ArfGAP3 (ADP-ribosylation factor GTPase activating protein 3, isoform E) in Drosophila melanogaster

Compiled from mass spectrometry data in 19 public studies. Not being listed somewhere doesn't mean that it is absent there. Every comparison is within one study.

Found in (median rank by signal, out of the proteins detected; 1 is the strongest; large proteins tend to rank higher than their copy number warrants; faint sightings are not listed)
- S2R+ cells — #690 of 4200 (1 study)
- male accessory gland — #550 of 1500 (1 study)
- S2 cells — #820 of 1400 (1 study)
- S2 cells (Drosophila melanogaster with Cricket paralysis virus) — #850 of 1400 (1 study)
- testis — #1800 of 5700 (1 study)
- prepupa — #2100 of 6900 (1 study)
- larva — #1900 of 5100 (2 studies, 1800 to 2100)
- midgut — #1400 of 2400 (1 study)
- whole body — #1700 of 3100 (3 studies, 470 to 1700)
- head — #2600 of 5300 (3 studies, 2500 to 2900)

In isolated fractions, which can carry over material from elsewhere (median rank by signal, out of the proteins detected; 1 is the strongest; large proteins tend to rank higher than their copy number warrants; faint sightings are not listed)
- S2 cells, lipid droplets — #490 of 4100 (1 study)
- L2-4 cells, soluble nuclear extract — #650 of 3800 (1 study)
- L2-4 cells, membranes — #820 of 3900 (1 study)
- L2-4 cells, chromatin — #950 of 3400 (1 study)

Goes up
- P. entomophila infection (16 h) vs uninfected, in dissected guts of adult female Drosophila melanogaster: 2x (n=5)
- Fl(2)d knockdown vs lacZ control knockdown, in Drosophila S2R+ cells: 1.7x (n=4)

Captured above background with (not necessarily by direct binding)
- cytosolic V5-TurboID vs lacZ without TurboID, in NeutrAvidin pull-downs of biotinylated proteins from fat body of Drosophila melanogaster larvae 6 h after wing imaginal disc ablation: 35x (n=3)
- cytosolic V5-TurboID vs lacZ without TurboID, in NeutrAvidin pull-downs of biotinylated proteins from fat body of Drosophila melanogaster larvae 0 h after wing imaginal disc ablation: 55x (n=3)
- Golgi Mgat2-TurboID vs lacZ without TurboID, in NeutrAvidin pull-downs of biotinylated proteins from fat body of non-ablated Drosophila melanogaster larvae, sampled at the 0 h time point: 3x (n=3)
- cytosolic V5-TurboID vs lacZ without TurboID, in NeutrAvidin pull-downs of biotinylated proteins from fat body of non-ablated Drosophila melanogaster larvae, sampled at the 0 h time point: 80x (n=3)
- detour:GFP pull-down vs GFP alone, in anti-GFP pull-downs from Drosophila S2 cells vs anti-GFP pull-downs from Drosophila S2 cells expressing GFP: quantified only in detour:GFP (n=3)
- dSTING-MiniTurbo pull-down vs EGFP control, in streptavidin pull-downs of biotinylated proteins from Drosophila S2 cells: 13x (n=6)
- Cmb:GFP with GFP nanobody-TurboID vs flies without Cmb:GFP, in streptavidin pull-downs from testes lysates of Drosophila expressing GFP nanobody-TurboID: 2.9x (n=3)